Title: Proteome of single human vastus lateralis muscle fibers before bed rest [1-346 of 2428]

Individual muscle fibers were dissected by hand from fresh vastus lateralis biopsies of healthy young volunteers, taken just before a period of strict bed rest used to model muscle unloading. Each fiber was digested and measured on its own by sensitive label-free mass spectrometry. The fibers include slow (type 1), fast (type 2A and 2X) and mixed types, which are pooled here.

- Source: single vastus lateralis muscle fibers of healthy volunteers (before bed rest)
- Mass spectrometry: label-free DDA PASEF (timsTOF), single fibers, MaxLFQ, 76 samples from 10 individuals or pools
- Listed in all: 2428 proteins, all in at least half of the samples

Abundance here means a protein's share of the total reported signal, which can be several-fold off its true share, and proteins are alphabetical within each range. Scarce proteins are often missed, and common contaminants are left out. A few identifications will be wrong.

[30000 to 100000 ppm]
Actin, alpha skeletal muscle (ACTA1); Myoglobin (MB); Myosin-2 (MYH2); Myosin-7 (MYH7).

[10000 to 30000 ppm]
Alpha-actinin-2 (ACTN2); Fructose-bisphosphate aldolase A (ALDOA); Calsequestrin-1 (CASQ1); Creatine kinase M-type (CKM); Glyceraldehyde-3-phosphate dehydrogenase (GAPDH); Hemoglobin subunit alpha (HBA1); Hemoglobin subunit beta (HBB); LIM domain-binding protein 3 (LDB3); Myosin light chain 1/3, skeletal muscle isoform (MYL1); Myosin regulatory light chain 11 (MYL11); Myosin light chain 3 (MYL3); Troponin T, fast skeletal muscle (TNNT3); Tropomyosin alpha-1 chain (TPM1); Tropomyosin beta chain (TPM2).

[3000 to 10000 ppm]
Sarcoplasmic/endoplasmic reticulum calcium ATPase 1 (ATP2A1); Sarcoplasmic/endoplasmic reticulum calcium ATPase 2 (ATP2A2); ATP synthase F(1) complex subunit alpha, mitochondrial (ATP5F1A); ATP synthase F(1) complex subunit beta, mitochondrial (ATP5F1B); Carbonic anhydrase 3 (CA3); Creatine kinase S-type, mitochondrial (CKMT2); Alpha-crystallin B chain (CRYAB); Desmin (DES); Beta-enolase (ENO3); Filamin-C (FLNC); Isocitrate dehydrogenase [NADP], mitochondrial (IDH2); L-lactate dehydrogenase A chain (LDHA).
Prelamin-A/C (LMNA); Malate dehydrogenase, mitochondrial (MDH2); Myosin-binding protein C, slow-type (MYBPC1); Myosin-1 (MYH1); Myosin-4 (MYH4); Myosin regulatory light chain 2, ventricular/cardiac muscle isoform (MYL2); Myomesin-1 (MYOM1); Myomesin-2 (MYOM2); Myozenin-1 (MYOZ1); NEB; PDZ and LIM domain protein 3 (PDLIM3); PDZ and LIM domain protein 5 (PDLIM5).
Phosphoglycerate mutase 2 (PGAM2); Pyruvate kinase PKM (PKM); Glycogen phosphorylase, muscle form (PYGM); Histone-lysine N-methyltransferase SETD1A (SETD1A); ADP/ATP translocase 1 (SLC25A4); Troponin C, skeletal muscle (TNNC2); Troponin I, slow skeletal muscle (TNNI1); Troponin I, fast skeletal muscle (TNNI2); Troponin T, slow skeletal muscle (TNNT1); Triosephosphate isomerase (TPI1); Tropomyosin alpha-3 chain (TPM3); Titin (TTN).
Cytochrome b-c1 complex subunit 2, mitochondrial (UQCRC2).

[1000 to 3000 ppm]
Very long-chain specific acyl-CoA dehydrogenase, mitochondrial (ACADVL); Aconitate hydratase, mitochondrial (ACO2); Beta-actin-like protein 2 (ACTBL2); Alpha-actinin-1 (ACTN1); Alpha-actinin-3 (ACTN3); Glycogen debranching enzyme (AGL); Adenylate kinase isoenzyme 1 (AK1); Aldehyde dehydrogenase family 3 member A2 (ALDH3A2); Apolipoprotein B-100 (APOB); ATP synthase peripheral stalk subunit b, mitochondrial (ATP5PB); Myc box-dependent-interacting protein 1 (BIN1); Flavin reductase (NADPH) (BLVRB).
Cofilin-2 (CFL2); Cytochrome c oxidase subunit 4 isoform 1, mitochondrial (COX4I1); Citrate synthase, mitochondrial (CS); NADH-cytochrome b5 reductase 1 (CYB5R1); Cytochrome c1, heme protein, mitochondrial (CYC1); Cytochrome c (CYCS); Dihydrolipoyl dehydrogenase, mitochondrial (DLD); Dystrophin (DMD); Elongation factor 1-alpha 2 (EEF1A2); Eukaryotic translation initiation factor 5A-1 (EIF5A/EIF5AL1); Alpha-enolase (ENO1); Fatty acid-binding protein, heart (FABP3).
Four and a half LIM domains protein 1 (FHL1); Glutamine amidotransferase-like class 1 domain-containing protein 3, mitochondrial (GATD3); Aspartate aminotransferase, mitochondrial (GOT2); Glycerol-3-phosphate dehydrogenase [NAD(+)], cytoplasmic (GPD1); Glucose-6-phosphate isomerase (GPI); Histone H2B type 1-C/E/F/G/I (H2BC4/H2BC12L/H2BC12/…); Trifunctional enzyme subunit beta, mitochondrial (HADHB); Heat shock protein HSP 90-beta (HSP90AB1); Heat shock 70 kDa protein 12A (HSPA12A); Heat shock cognate 71 kDa protein (HSPA8); Heat shock protein beta-1 (HSPB1); Heat shock protein beta-6 (HSPB6).
Heat shock protein beta-7 (HSPB7); Immunoglobulin-like and fibronectin type III domain-containing protein 1 (IGFN1); MICOS complex subunit MIC60 (IMMT); Protein jagunal homolog 1 (JAGN1); Kelch-like protein 41 (KLHL41); Leucine-rich PPR motif-containing protein, mitochondrial (LRPPRC); Malate dehydrogenase, cytoplasmic (MDH1); Myosin-binding protein C, fast-type (MYBPC2); Myomesin-3 (MYOM3); Myotilin (MYOT); NADH dehydrogenase [ubiquinone] flavoprotein 1, mitochondrial (NDUFV1); Protein NipSnap homolog 2 (NIPSNAP2).
NAD(P) transhydrogenase, mitochondrial (NNT); Pyruvate dehydrogenase E1 component subunit alpha, somatic form, mitochondrial (PDHA1); Pyruvate dehydrogenase E1 component subunit beta, mitochondrial (PDHB); Phosphatidylethanolamine-binding protein 1 (PEBP1); ATP-dependent 6-phosphofructokinase, muscle type (PFKM); Phosphoglycerate kinase 1 (PGK1); Phosphoglucomutase-1 (PGM1); Phosphatidylinositol 4-phosphate 3-kinase C2 domain-containing subunit alpha (PIK3C2A); Plectin (PLEC); Thioredoxin-dependent peroxide reductase, mitochondrial (PRDX3); Tyrosine-protein phosphatase non-receptor type 23 (PTPN23); Large ribosomal subunit protein eL6 (RPL6).
Ubiquitin-ribosomal protein eS31 fusion protein (RPS27A); Ryanodine receptor 1 (RYR1); Succinate dehydrogenase [ubiquinone] flavoprotein subunit, mitochondrial (SDHA); SH3 domain-binding glutamic acid-rich protein (SH3BGR); Superoxide dismutase [Cu-Zn] (SOD1); Superoxide dismutase [Mn], mitochondrial (SOD2); Striated muscle preferentially expressed protein kinase (SPEG); Sarcalumenin (SRL); Nesprin-1 (SYNE1); Synaptopodin-2 (SYNPO2); Serotransferrin (TF); Trimeric intracellular cation channel type A (TMEM38A).
Tropomodulin-4 (TMOD4); Troponin C, slow skeletal and cardiac muscles (TNNC1); Triadin (TRDN); E3 ubiquitin-protein ligase TRIP12 (TRIP12); Tubulin beta-4B chain (TUBB4B); Terminal uridylyltransferase 7 (TUT7); Ubinuclein-2 (UBN2); Cytochrome b-c1 complex subunit 7 (UQCRB); Cytochrome b-c1 complex subunit 1, mitochondrial (UQCRC1); Cytochrome b-c1 complex subunit Rieske, mitochondrial (UQCRFS1); Non-selective voltage-gated ion channel VDAC1 (VDAC1); 14-3-3 protein epsilon (YWHAE).
14-3-3 protein gamma (YWHAG).

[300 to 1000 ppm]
3-ketoacyl-CoA thiolase, mitochondrial (ACAA2); Medium-chain specific acyl-CoA dehydrogenase, mitochondrial (ACADM); Acetyl-CoA acetyltransferase, mitochondrial (ACAT1); Acyl-coenzyme A thioesterase 2, mitochondrial (ACOT2); Long-chain-fatty-acid--CoA ligase 1 (ACSL1); Acylphosphatase-2 (ACYP2); Hydroxyacid-oxoacid transhydrogenase, mitochondrial (ADHFE1); Adenylosuccinate synthetase isozyme 1 (ADSS1); Mitochondrial inner membrane m-AAA protease component AFG3L2 (AFG3L2); Neuroblast differentiation-associated protein AHNAK (AHNAK); Alpha-2-HS-glycoprotein (AHSG); Apoptosis-inducing factor 1, mitochondrial (AIFM1); GTP:AMP phosphotransferase AK3, mitochondrial (AK3); Aldo-keto reductase family 1 member B1 (AKR1B1); Fructose-bisphosphate aldolase C (ALDOC); AMP deaminase 1 (AMPD1); Ankyrin repeat domain-containing protein 2 (ANKRD2); Annexin A2 (ANXA2/ANXA2P2); Annexin A6 (ANXA6); Apolipoprotein A-I (APOA1); Apolipoprotein A-IV (APOA4); Rho GTPase-activating protein 18 (ARHGAP18); Sodium/potassium-transporting ATPase subunit alpha-2 (ATP1A2).
ATP synthase F(1) complex subunit gamma, mitochondrial (ATP5F1C); ATP synthase F(1) complex subunit delta, mitochondrial (ATP5F1D); ATP synthase F(0) complex subunit g, mitochondrial (ATP5MG); ATP synthase peripheral stalk subunit d, mitochondrial (ATP5PD); ATP synthase peripheral stalk subunit F6, mitochondrial (ATP5PF); BAG family molecular chaperone regulator 3 (BAG3); Carbonic anhydrase 1 (CA1); Carbonic anhydrase 2 (CA2); Calmodulin-3 (CALM3/CALM2/CALM1); Calreticulin (CALR); Calumenin (CALU); Calcium/calmodulin-dependent protein kinase type II subunit beta (CAMK2B); Calnexin (CANX); Adenylyl cyclase-associated protein 2 (CAP2); F-actin-capping protein subunit alpha-2 (CAPZA2); F-actin-capping protein subunit beta (CAPZB); Calsequestrin-2 (CASQ2); T-complex protein 1 subunit gamma (CCT3); CDGSH iron-sulfur domain-containing protein 1 (CISD1); Cardiomyopathy-associated protein 5 (CMYA5); Atypical kinase COQ8A, mitochondrial (COQ8A); Ubiquinone biosynthesis protein COQ9, mitochondrial (COQ9); Cytochrome c oxidase subunit 5A, mitochondrial (COX5A).
Cytochrome c oxidase subunit 5B, mitochondrial (COX5B); Cytochrome c oxidase subunit 6A2, mitochondrial (COX6A2); Cytochrome c oxidase subunit 7A1, mitochondrial (COX7A1); Carnitine O-acetyltransferase (CRAT); Cysteine and glycine-rich protein 3 (CSRP3); NADH-cytochrome b5 reductase 3 (CYB5R3); Cytoplasmic FMR1-interacting protein 1 (CYFIP1); Acyl-CoA-binding protein (DBI); 2,4-dienoyl-CoA reductase [(3E)-enoyl-CoA-producing], mitochondrial (DECR1); Dihydrolipoyllysine-residue acetyltransferase component of pyruvate dehydrogenase complex, mitochondrial (DLAT); Dihydrolipoyllysine-residue succinyltransferase component of 2-oxoglutarate dehydrogenase complex, mitochondrial (DLST); Dihydropyrimidinase-related protein 3 (DPYSL3); Desmoplakin (DSP); Cytoplasmic dynein 1 heavy chain 1 (DYNC1H1); Dysferlin (DYSF); Delta(3,5)-Delta(2,4)-dienoyl-CoA isomerase, mitochondrial (ECH1); Enoyl-CoA hydratase, mitochondrial (ECHS1); Enoyl-CoA delta isomerase 1, mitochondrial (ECI1); Translation initiation factor eIF2B subunit gamma (EIF2B3); ERO1-like protein alpha (ERO1A); S-formylglutathione hydrolase (ESD); Electron transfer flavoprotein subunit alpha, mitochondrial (ETFA); Fructose-1,6-bisphosphatase isozyme 2 (FBP2).
Fibrinogen alpha chain (FGA); Fumarate hydratase, mitochondrial (FH); Peptidyl-prolyl cis-trans isomerase FKBP1A (FKBP1A); FERM domain-containing protein 4A (FRMD4A); Ferritin heavy chain (FTH1); Rab GDP dissociation inhibitor beta (GDI2); Lactoylglutathione lyase (GLO1); Aspartate aminotransferase, cytoplasmic (GOT1); Gelsolin (GSN); Glycogenin-1 (GYG1); Glycogen [starch] synthase, muscle (GYS1); Histone H4 (H4C1); Hydroxyacyl-coenzyme A dehydrogenase, mitochondrial (HADH); Trifunctional enzyme subunit alpha, mitochondrial (HADHA); 3-hydroxyisobutyrate dehydrogenase, mitochondrial (HIBADH); Haptoglobin (HP); Sarcoplasmic reticulum histidine-rich calcium-binding protein (HRC); Hydroxysteroid dehydrogenase-like protein 2 (HSDL2); Heat shock protein HSP 90-alpha (HSP90AA1); Heat shock 70 kDa protein 1B (HSPA1B/HSPA1A); Heat shock-related 70 kDa protein 2 (HSPA2); Endoplasmic reticulum chaperone BiP (HSPA5); Heat shock 70 kDa protein 6 (HSPA6/HSPA7).
Stress-70 protein, mitochondrial (HSPA9); 60 kDa heat shock protein, mitochondrial (HSPD1); E3 ubiquitin-protein ligase HUWE1 (HUWE1); Immunoglobulin heavy constant gamma 1 (IGHG1); Immunoglobulin kappa constant (IGKC); Interleukin enhancer-binding factor 3 (ILF3); Integrator complex subunit 9 (INTS9); Junctional sarcoplasmic reticulum protein 1 (JSRP1); Galectin-1 (LGALS1); LIM domain and actin-binding protein 1 (LIMA1); LIM and cysteine-rich domains protein 1 (LMCD1); Microtubule-associated protein (MAP4); S-adenosylmethionine synthase isoform type-2 (MAT2A); DNA mismatch repair protein Msh2 (MSH2); Cytochrome c oxidase subunit 2 (MT-CO2); Cytochrome c oxidase subunit 3 (MT-CO3); Cytochrome b (MT-CYB); Myosin-14 (MYH14); Putative uncharacterized protein MYH16 (MYH16); Myosin-3 (MYH3); Myosin-8 (MYH8); Myosin light chain 6B (MYL6B); Myozenin-3 (MYOZ3).
Nascent polypeptide-associated complex subunit alpha, muscle-specific form (NACA); Protein NDRG2 (NDRG2); NADH dehydrogenase [ubiquinone] 1 alpha subcomplex subunit 10, mitochondrial (NDUFA10); NADH dehydrogenase [ubiquinone] 1 alpha subcomplex subunit 13 (NDUFA13); Cytochrome c oxidase subunit NDUFA4 (NDUFA4); NADH dehydrogenase [ubiquinone] 1 alpha subcomplex subunit 5 (NDUFA5); NADH dehydrogenase [ubiquinone] 1 alpha subcomplex subunit 7 (NDUFA7); Acyl carrier protein, mitochondrial (NDUFAB1); NADH dehydrogenase [ubiquinone] 1 beta subcomplex subunit 10 (NDUFB10); NADH dehydrogenase [ubiquinone] 1 beta subcomplex subunit 9 (NDUFB9); NADH dehydrogenase [ubiquinone] 1 subunit C2 (NDUFC2); NADH-ubiquinone oxidoreductase 75 kDa subunit, mitochondrial (NDUFS1); NADH dehydrogenase [ubiquinone] iron-sulfur protein 2, mitochondrial (NDUFS2); NADH dehydrogenase [ubiquinone] iron-sulfur protein 4, mitochondrial (NDUFS4); NADH dehydrogenase [ubiquinone] iron-sulfur protein 8, mitochondrial (NDUFS8); Nebulin (NEB); Puromycin-sensitive aminopeptidase (NPEPPS); Nebulin-related-anchoring protein (NRAP); Nuclear pore complex protein Nup153 (NUP153); Obscurin (OBSCN); 2-oxoglutarate dehydrogenase complex component E1 (OGDH); Protein disulfide-isomerase (P4HB); Protein kinase C and casein kinase substrate in neurons protein 3 (PACSIN3).
Protein-arginine deiminase type-2 (PADI2); Parkinson disease protein 7 (PARK7); Pyruvate dehydrogenase protein X component, mitochondrial (PDHX); PDZ and LIM domain protein 7 (PDLIM7); 14 kDa phosphohistidine phosphatase (PHPT1); Pleckstrin homology domain-containing family G member 2 (PLEKHG2); Perilipin-4 (PLIN4); Phospholamban (PLN); Periplakin (PPL); Serine/threonine-protein phosphatase 2A 65 kDa regulatory subunit A alpha isoform (PPP2R1A); Peroxiredoxin-1 (PRDX1); Peroxiredoxin-2 (PRDX2); Peroxiredoxin-5, mitochondrial (PRDX5); cAMP-dependent protein kinase catalytic subunit alpha (PRKACA); 26S proteasome non-ATPase regulatory subunit 13 (PSMD13); 26S proteasome non-ATPase regulatory subunit 2 (PSMD2); Radixin (RDX); Receptor expression-enhancing protein 5 (REEP5); Large ribosomal subunit protein uL6 (RPL9); Small ribosomal subunit protein uS19 (RPS15); RNA-splicing ligase RtcB homolog (RTCB); Reticulon-2 (RTN2); Reticulon-4 (RTN4).
Sorting and assembly machinery component 50 homolog (SAMM50); Succinate dehydrogenase [ubiquinone] iron-sulfur subunit, mitochondrial (SDHB); Protein transport protein Sec24B (SEC24B); Methanethiol oxidase (SELENBP1); Alpha-1-antitrypsin (SERPINA1); Mitochondrial 2-oxoglutarate/malate carrier protein (SLC25A11); Electrogenic aspartate/glutamate antiporter SLC25A12, mitochondrial (SLC25A12); Solute carrier family 25 member 3 (SLC25A3); Zinc transporter ZIP6 (SLC39A6); Sarcolemmal membrane-associated protein (SLMAP); Structural maintenance of chromosomes protein 1A (SMC1A); Histone-lysine N-methyltransferase SMYD1 (SMYD1); Spectrin alpha chain, non-erythrocytic 1 (SPTAN1); Spectrin beta chain, non-erythrocytic 1 (SPTBN1); Signal recognition particle subunit SRP72 (SRP72); Succinate--CoA ligase [ADP-forming] subunit beta, mitochondrial (SUCLA2); Succinate--CoA ligase [ADP/GDP-forming] subunit alpha, mitochondrial (SUCLG1); Supervillin (SVIL); Synemin (SYNM); Synaptopodin 2-like protein (SYNPO2L); Synaptophysin-like protein 2 (SYPL2); Tubulin-specific chaperone E (TBCE); Mitochondrial import inner membrane translocase subunit Tim13 (TIMM13).
Tropomodulin-1 (TMOD1); DNA topoisomerase 2-alpha (TOP2A); Tumor protein D54 (TPD52L2); Tripartite motif-containing protein 72 (TRIM72); Tubulin alpha-4A chain (TUBA4A); Elongation factor Tu, mitochondrial (TUFM); UTP--glucose-1-phosphate uridylyltransferase (UGP2); Uridine 5'-monophosphate synthase (UMPS); Cytochrome b-c1 complex subunit 9 (UQCR10); Cytochrome b-c1 complex subunit 8 (UQCRQ); Utrophin (UTRN); Vesicle-associated membrane protein-associated protein A (VAPA); Vesicle-associated membrane protein-associated protein B/C (VAPB); Vinculin (VCL); Transitional endoplasmic reticulum ATPase (VCP); Non-selective voltage-gated ion channel VDAC2 (VDAC2); Non-selective voltage-gated ion channel VDAC3 (VDAC3); Xin actin-binding repeat-containing protein 1 (XIRP1); Xin actin-binding repeat-containing protein 2 (XIRP2); 5'-3' exoribonuclease 1 (XRN1); Y-box-binding protein 3 (YBX3); Zinc finger protein ZPR1 (ZPR1).

Both slow and fast fiber types contribute to this profile. Myosin-2 (MYH2, type 2A) and myosin-7 (MYH7, type 1) are about equally high, with myosin-1 (MYH1, type 2X) lower and fast troponin T (TNNT3) above its slow counterpart. Hemoglobin is probably from traces of blood and capillary fragments on the fiber surface. The 76 fibers come from only 10 volunteers, so they are not independent individuals.